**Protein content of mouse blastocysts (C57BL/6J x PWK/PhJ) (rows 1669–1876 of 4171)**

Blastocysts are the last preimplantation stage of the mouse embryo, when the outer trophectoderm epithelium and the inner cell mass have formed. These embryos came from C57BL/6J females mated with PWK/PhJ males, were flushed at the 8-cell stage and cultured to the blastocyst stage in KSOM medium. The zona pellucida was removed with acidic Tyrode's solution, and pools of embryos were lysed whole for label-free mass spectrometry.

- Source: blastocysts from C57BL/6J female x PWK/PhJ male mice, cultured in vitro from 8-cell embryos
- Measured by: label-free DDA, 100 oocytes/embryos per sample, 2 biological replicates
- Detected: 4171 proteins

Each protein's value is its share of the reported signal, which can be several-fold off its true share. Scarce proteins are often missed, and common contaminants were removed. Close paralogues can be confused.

- Cox6c – Cytochrome c oxidase subunit 6C [Q9CPQ1] | 62 ppm
- Zc3h18 – Zinc finger CCCH domain-containing protein 18 [Q0P678] | 62 ppm
- Bcas2 – Pre-mRNA-splicing factor SPF27 [Q9D287] | 62 ppm
- Tpm1 – Tropomyosin alpha-1 chain [P58771] | 62 ppm
- Cwf19l1 – CWF19-like protein 1 [Q8CI33] | 62 ppm
- Ctcf – Transcriptional repressor CTCF [Q61164] | 61 ppm
- Celf1 – CUGBP Elav-like family member 1 [P28659] | 61 ppm
- Eef1e1 – Eukaryotic translation elongation factor 1 epsilon-1 [Q9D1M4] | 61 ppm
- Mtco1 – Cytochrome c oxidase subunit 1 [P00397] | 61 ppm
- Dcp1a – mRNA-decapping enzyme 1A [Q91YD3] | 61 ppm
- Bag3 – BAG family molecular chaperone regulator 3 [Q9JLV1] | 61 ppm
- Apoe – Apolipoprotein E [P08226] | 61 ppm
- Bach1 – Transcription regulator protein BACH1 [P97302] | 61 ppm
- Mad2l1 – Mitotic spindle assembly checkpoint protein MAD2A [Q9Z1B5] | 61 ppm
- Hnrnph2 – Heterogeneous nuclear ribonucleoprotein H2 [P70333] | 61 ppm
- Fam3c – Protein FAM3C [Q91VU0] | 61 ppm
- Rrs1 – Ribosome biogenesis regulatory protein homolog [Q9CYH6] | 61 ppm
- Cdx2 – Homeobox protein CDX-2 [P43241] | 60 ppm
- Dnajc9 – DnaJ homolog subfamily C member 9 [Q91WN1] | 60 ppm
- Ago2 – Protein argonaute-2 [Q8CJG0] | 60 ppm
- Dis3 – Exosome complex exonuclease RRP44 [Q9CSH3] | 60 ppm
- Rps29 – Small ribosomal subunit protein uS14 [P62274] | 60 ppm
- Smndc1 – Survival of motor neuron-related-splicing factor 30 [Q8BGT7] | 60 ppm
- Aldh16a1 – Aldehyde dehydrogenase family 16 member A1 [Q571I9] | 60 ppm
- Rps27l – Small ribosomal subunit protein eS27-like [Q6ZWY3] | 60 ppm
- Gna11 – Guanine nucleotide-binding protein subunit alpha-11 [P21278] | 60 ppm
- Noc3l – Nucleolar complex protein 3 homolog [Q8VI84] | 60 ppm
- Acbd3 – Golgi resident protein GCP60 [Q8BMP6] | 60 ppm
- Sec16a – Protein transport protein Sec16A [E9QAT4] | 59 ppm
- Atg4b – Cysteine protease ATG4B [Q8BGE6] | 59 ppm
- Gfus – GDP-L-fucose synthase [P23591] | 59 ppm
- Kcmf1 – E3 ubiquitin-protein ligase KCMF1 [Q80UY2] | 59 ppm
- Utp3 – Something about silencing protein 10 [Q9JI13] | 59 ppm
- Krt7 – Keratin, type II cytoskeletal 7 [Q9DCV7] | 59 ppm
- Pgm2 – Phosphopentomutase [Q7TSV4] | 59 ppm
- Ppp4r2 – Serine/threonine-protein phosphatase 4 regulatory subunit 2 [Q0VGB7] | 59 ppm
- Gnpda1 – Glucosamine-6-phosphate deaminase 1 [O88958] | 59 ppm
- Rtn3 – Reticulon-3 [Q9ES97] | 59 ppm
- Uqcrh – Cytochrome b-c1 complex subunit 6, mitochondrial [P99028] | 59 ppm
- Mat2b – Methionine adenosyltransferase 2 subunit beta [Q99LB6] | 59 ppm
- Pak1ip1 – p21-activated protein kinase-interacting protein 1 [Q9DCE5] | 59 ppm
- Rbm27 – RNA-binding protein 27 [Q5SFM8] | 59 ppm
- Rcl1 – RNA 3'-terminal phosphate cyclase-like protein [Q9JJT0] | 59 ppm
- Xrcc1 – DNA repair protein XRCC1 [Q60596] | 59 ppm
- Dlgap4 – Disks large-associated protein 4 [B1AZP2] | 58 ppm
- Fermt2 – Fermitin family homolog 2 [Q8CIB5] | 58 ppm
- Ptges2 – Prostaglandin E synthase 2 [Q8BWM0] | 58 ppm
- Hscb – Iron-sulfur cluster co-chaperone protein HscB [Q8K3A0] | 58 ppm
- Espl1 – Separin [P60330] | 58 ppm
- Cox7a2 – Cytochrome c oxidase subunit 7A2, mitochondrial [P48771] | 58 ppm
- Rnf2 – E3 ubiquitin-protein ligase RING2 [Q9CQJ4] | 58 ppm
- Mien1 – Migration and invasion enhancer 1 [Q9CQ86] | 58 ppm
- Nfs1 – Cysteine desulfurase [Q9Z1J3] | 58 ppm
- Vamp7 – Vesicle-associated membrane protein 7 [P70280] | 58 ppm
- Pura – Transcriptional activator protein Pur-alpha [P42669] | 58 ppm
- Capns1 – Calpain small subunit 1 [O88456] | 57 ppm
- Lpcat1 – Lysophosphatidylcholine acyltransferase 1 [Q3TFD2] | 57 ppm
- Mia2 – Melanoma inhibitory activity protein 2 [Q91ZV0] | 57 ppm
- Papola – Poly(A) polymerase alpha [Q61183] | 57 ppm
- Palm3 – Paralemmin-3 [A2TJV2] | 57 ppm
- Arf6 – ADP-ribosylation factor 6 [P62331] | 57 ppm
- Lrba – Lipopolysaccharide-responsive and beige-like anchor protein [Q9ESE1] | 57 ppm
- Clint1 – Clathrin interactor 1 [Q99KN9] | 57 ppm
- Sparc – SPARC [P07214] | 57 ppm
- Cers2 – Ceramide synthase 2 [Q924Z4] | 57 ppm
- Hsdl2 – Hydroxysteroid dehydrogenase-like protein 2 [Q2TPA8] | 56 ppm
- Cdk11b – Cyclin-dependent kinase 11B [P24788] | 56 ppm
- Bin2 – Bridging integrator 2 [D3Z6Q9] | 56 ppm
- Vat1 – Synaptic vesicle membrane protein VAT-1 homolog [Q62465] | 56 ppm
- Naxd – ATP-dependent (S)-NAD(P)H-hydrate dehydratase [Q9CZ42] | 56 ppm
- Gfer – FAD-linked sulfhydryl oxidase ALR [P56213] | 56 ppm
- Bola1 – BolA-like protein 1 [Q9D8S9] | 56 ppm
- Cgnl1 – Cingulin-like protein 1 [Q6AW69] | 56 ppm
- Wdr3 – WD repeat-containing protein 3 [Q8BHB4] | 56 ppm
- Ctr9 – RNA polymerase-associated protein CTR9 homolog [Q62018] | 56 ppm
- Uck2 – Uridine-cytidine kinase 2 [Q99PM9] | 56 ppm
- Mfge8 – Lactadherin [P21956] | 56 ppm
- Phf5a – PHD finger-like domain-containing protein 5A [P83870] | 56 ppm
- P4ha1 – Prolyl 4-hydroxylase subunit alpha-1 [Q60715] | 55 ppm
- Bzw2 – eIF5-mimic protein 1 [Q91VK1] | 55 ppm
- Rpl7l1 – Large ribosomal subunit protein uL30-like 1 [Q9D8M4] | 55 ppm
- Surf4 – Surfeit locus protein 4 [Q64310] | 55 ppm
- Plekhf1 – Pleckstrin homology domain-containing family F member 1 [Q3TB82] | 55 ppm
- Thoc2 – THO complex subunit 2 [B1AZI6] | 55 ppm
- Sumo1 – Small ubiquitin-related modifier 1 [P63166] | 55 ppm
- Rbm10 – RNA-binding protein 10 [Q99KG3] | 55 ppm
- Lman1 – Protein ERGIC-53 [Q9D0F3] | 55 ppm
- Lsm4 – U6 snRNA-associated Sm-like protein LSm4 [Q9QXA5] | 55 ppm
- Ppih – Peptidyl-prolyl cis-trans isomerase H [Q9D868] | 55 ppm
- Kif2a – Kinesin-like protein KIF2A [P28740] | 55 ppm
- Gcdh – Glutaryl-CoA dehydrogenase, mitochondrial [Q60759] | 55 ppm
- Pgrmc2 – Membrane-associated progesterone receptor component 2 [Q80UU9] | 55 ppm
- Trmt61a – tRNA (adenine(58)-N(1))-methyltransferase catalytic subunit TRMT61A [Q80XC2] | 55 ppm
- Nol9 – Polynucleotide 5'-hydroxyl-kinase NOL9 [Q3TZX8] | 55 ppm
- Wbp11 – WW domain-binding protein 11 [Q923D5] | 55 ppm
- Crk – Adapter molecule crk [Q64010] | 55 ppm
- Uqcrb – Cytochrome b-c1 complex subunit 7 [Q9D855] | 54 ppm
- Nop14 – Nucleolar protein 14 [Q8R3N1] | 54 ppm
- Dnmt3b – DNA (cytosine-5)-methyltransferase 3B [O88509] | 54 ppm
- Uqcr10 – Cytochrome b-c1 complex subunit 9 [Q8R1I1] | 54 ppm
- Slc25a20 – Mitochondrial carnitine/acylcarnitine carrier protein [Q9Z2Z6] | 54 ppm
- Rhot2 – Mitochondrial Rho GTPase 2 [Q8JZN7] | 54 ppm
- Hspg2 – Basement membrane-specific heparan sulfate proteoglycan core protein [Q05793] | 54 ppm
- Swi5 – DNA repair protein SWI5 homolog [Q8K3D3] | 54 ppm
- Kifc1 – Kinesin-like protein KIFC1 [Q9QWT9] | 54 ppm
- Map2k1 – Dual specificity mitogen-activated protein kinase kinase 1 [P31938] | 54 ppm
- Usp39 – Ubiquitin carboxyl-terminal hydrolase 39 [Q3TIX9] | 54 ppm
- Atp6v1f – V-type proton ATPase subunit F [Q9D1K2] | 54 ppm
- Slirp – SRA stem-loop-interacting RNA-binding protein, mitochondrial [Q9D8T7] | 54 ppm
- Trmt6 – tRNA (adenine(58)-N(1))-methyltransferase non-catalytic subunit TRM6 [Q8CE96] | 54 ppm
- Creld2 – Protein disulfide isomerase Creld2 [Q9CYA0] | 54 ppm
- Fasn – Fatty acid synthase [P19096] | 54 ppm
- Srp54 – Signal recognition particle subunit SRP54 [P14576] | 54 ppm
- Camsap3 – Calmodulin-regulated spectrin-associated protein 3 [Q80VC9] | 54 ppm
- Gigyf2 – GRB10-interacting GYF protein 2 [Q6Y7W8] | 54 ppm
- Hikeshi – Protein Hikeshi [Q9DD02] | 54 ppm
- Irf2bpl – Probable E3 ubiquitin-protein ligase IRF2BPL [Q8K3X4] | 53 ppm
- Atp2b1 – Plasma membrane calcium-transporting ATPase 1 [G5E829] | 53 ppm
- Relch – RAB11-binding protein RELCH [Q148V7] | 53 ppm
- Dhodh – Dihydroorotate dehydrogenase (quinone), mitochondrial [O35435] | 53 ppm
- Ciao2b – Cytosolic iron-sulfur assembly component 2B [Q9D187] | 53 ppm
- M6pr – Cation-dependent mannose-6-phosphate receptor [P24668] | 53 ppm
- Daglb – Diacylglycerol lipase-beta [Q91WC9] | 53 ppm
- Pycr3 – Pyrroline-5-carboxylate reductase 3 [Q9DCC4] | 53 ppm
- Stub1 – E3 ubiquitin-protein ligase CHIP [Q9WUD1] | 53 ppm
- Lsm6 – U6 snRNA-associated Sm-like protein LSm6 [P62313] | 53 ppm
- Polr1d – DNA-directed RNA polymerases I and III subunit RPAC2 [P97304] | 53 ppm
- Kif4 – Chromosome-associated kinesin KIF4 [P33174] | 53 ppm
- Eif2b4 – Translation initiation factor eIF2B subunit delta [Q61749] | 52 ppm
- Brd4 – Bromodomain-containing protein 4 [Q9ESU6] | 52 ppm
- Myof – Myoferlin [Q69ZN7] | 52 ppm
- Nckap1 – Nck-associated protein 1 [P28660] | 52 ppm
- Cdo1 – Cysteine dioxygenase type 1 [P60334] | 52 ppm
- Bysl – Bystin [O54825] | 52 ppm
- Gnas – Guanine nucleotide-binding protein G(s) subunit alpha isoforms short [P63094] | 52 ppm
- Xrcc5 – X-ray repair cross-complementing protein 5 [P27641] | 52 ppm
- Ddx54 – ATP-dependent RNA helicase DDX54 [Q8K4L0] | 52 ppm
- Gfpt1 – Glutamine--fructose-6-phosphate aminotransferase [isomerizing] 1 [P47856] | 52 ppm
- Armc1 – Armadillo repeat-containing protein 1 [Q9D7A8] | 52 ppm
- Tra2a – Transformer-2 protein homolog alpha [Q6PFR5] | 52 ppm
- Snx12 – Sorting nexin-12 [O70493] | 52 ppm
- Preb – Guanine nucleotide-exchange factor SEC12 [Q9WUQ2] | 52 ppm
- Znrd2 – Protein ZNRD2 [P56873] | 52 ppm
- Rab5b – Ras-related protein Rab-5B [P61021] | 52 ppm
- Ppif – Peptidyl-prolyl cis-trans isomerase F, mitochondrial [Q99KR7] | 52 ppm
- Dap3 – Small ribosomal subunit protein mS29 [Q9ER88] | 52 ppm
- Luc7l2 – Putative RNA-binding protein Luc7-like 2 [Q7TNC4] | 51 ppm
- Atp2c1 – Calcium-transporting ATPase type 2C member 1 [Q80XR2] | 51 ppm
- Usp4 – Ubiquitin carboxyl-terminal hydrolase 4 [P35123] | 51 ppm
- Xab2 – Pre-mRNA-splicing factor SYF1 [Q9DCD2] | 51 ppm
- Arl1 – ADP-ribosylation factor-like protein 1 [P61211] | 51 ppm
- Gnl2 – Nucleolar GTP-binding protein 2 [Q99LH1] | 51 ppm
- Bud31 – Protein BUD31 homolog [Q6PGH1] | 51 ppm
- Mlycd – Malonyl-CoA decarboxylase, mitochondrial [Q99J39] | 51 ppm
- Map2k4 – Dual specificity mitogen-activated protein kinase kinase 4 [P47809] | 51 ppm
- Zfr – Zinc finger RNA-binding protein [O88532] | 51 ppm
- Gclm – Glutamate--cysteine ligase regulatory subunit [O09172] | 51 ppm
- Hmgcs1 – Hydroxymethylglutaryl-CoA synthase, cytoplasmic [Q8JZK9] | 51 ppm
- Eif1ax – Eukaryotic translation initiation factor 1A, X-chromosomal [Q8BMJ3] | 51 ppm
- Pex14 – Peroxisomal membrane protein PEX14 [Q9R0A0] | 51 ppm
- Ciapin1 – Anamorsin [Q8WTY4] | 51 ppm
- Rbx1 – E3 ubiquitin-protein ligase RBX1 [P62878] | 50 ppm
- Cyb5a – Cytochrome b5 [P56395] | 50 ppm
- Mindy1 – Ubiquitin carboxyl-terminal hydrolase MINDY-1 [Q76LS9] | 50 ppm
- Rpia – Ribose-5-phosphate isomerase [P47968] | 50 ppm
- Cdipt – CDP-diacylglycerol--inositol 3-phosphatidyltransferase [Q8VDP6] | 50 ppm
- Abhd12 – Lysophosphatidylserine lipase ABHD12 [Q99LR1] | 50 ppm
- Krr1 – KRR1 small subunit processome component homolog [Q8BGA5] | 50 ppm
- Glyr1 – Cytokine-like nuclear factor N-PAC [Q922P9] | 50 ppm
- Cxadr – Coxsackievirus and adenovirus receptor homolog [P97792] | 50 ppm
- Glmn – Glomulin [Q8BZM1] | 50 ppm
- Sh3bgrl2 – SH3 domain-binding glutamic acid-rich-like protein 2 [Q8BG73] | 49 ppm
- Hspbap1 – HSPB1-associated protein 1 [Q8BK58] | 49 ppm
- Eif4e3 – Eukaryotic translation initiation factor 4E type 3 [Q9DBB5] | 49 ppm
- Larp4b – La-related protein 4B [Q6A0A2] | 49 ppm
- Atrx – Transcriptional regulator ATRX [Q61687] | 49 ppm
- Chchd5 – Coiled-coil-helix-coiled-coil-helix domain-containing protein 5 [Q9CQP3] | 49 ppm
- Dlg1 – Disks large homolog 1 [Q811D0] | 49 ppm
- Epb41l5 – Band 4.1-like protein 5 [Q8BGS1] | 49 ppm
- Plcb3 – 1-phosphatidylinositol 4,5-bisphosphate phosphodiesterase beta-3 [P51432] | 49 ppm
- Coro7 – Coronin-7 [Q9D2V7] | 49 ppm
- Gtf2f1 – General transcription factor IIF subunit 1 [Q3THK3] | 49 ppm
- Sh3gl1 – Endophilin-A2 [Q62419] | 49 ppm
- Faf2 – FAS-associated factor 2 [Q3TDN2] | 49 ppm
- Abcf3 – ATP-binding cassette sub-family F member 3 [Q8K268] | 49 ppm
- Stt3b – Dolichyl-diphosphooligosaccharide--protein glycosyltransferase subunit STT3B [Q3TDQ1] | 49 ppm
- Pus7 – Pseudouridylate synthase 7 homolog [Q91VU7] | 49 ppm
- Smchd1 – Structural maintenance of chromosomes flexible hinge domain-containing protein 1 [Q6P5D8] | 49 ppm
- Pold1 – DNA polymerase delta catalytic subunit [P52431] | 49 ppm
- Myo1e – Unconventional myosin-Ie [E9Q634] | 49 ppm
- Sfr1 – Swi5-dependent recombination DNA repair protein 1 homolog [Q8BP27] | 49 ppm
- Ptpa – Serine/threonine-protein phosphatase 2A activator [P58389] | 49 ppm
- Gba1 – Lysosomal acid glucosylceramidase [P17439] | 49 ppm
- Nt5c – 5'(3')-deoxyribonucleotidase, cytosolic type [Q9JM14] | 48 ppm
- Ssu72 – RNA polymerase II subunit A C-terminal domain phosphatase SSU72 [Q9CY97] | 48 ppm
- Rrp9 – U3 small nucleolar RNA-interacting protein 2 [Q91WM3] | 48 ppm
- Mrpl37 – Large ribosomal subunit protein mL37 [Q921S7] | 48 ppm
- Sf3b5 – Splicing factor 3B subunit 5 [Q923D4] | 48 ppm
- Rfc5 – Replication factor C subunit 5 [Q9D0F6] | 48 ppm
- Bccip – BRCA2 and CDKN1A-interacting protein [Q9CWI3] | 48 ppm
- Nup160 – Nuclear pore complex protein Nup160 [Q9Z0W3] | 48 ppm
- Rbm28 – RNA-binding protein 28 [Q8CGC6] | 48 ppm
- Pepd – Xaa-Pro dipeptidase [Q11136] | 48 ppm
- Dctn4 – Dynactin subunit 4 [Q8CBY8] | 48 ppm
- Nxf1 – Nuclear RNA export factor 1 [Q99JX7] | 48 ppm
- Psme1 – Proteasome activator complex subunit 1 [P97371] | 48 ppm
- Aldh3a2 – Aldehyde dehydrogenase family 3 member A2 [P47740] | 48 ppm
- Atg16l1 – Autophagy-related protein 16-1 [Q8C0J2] | 48 ppm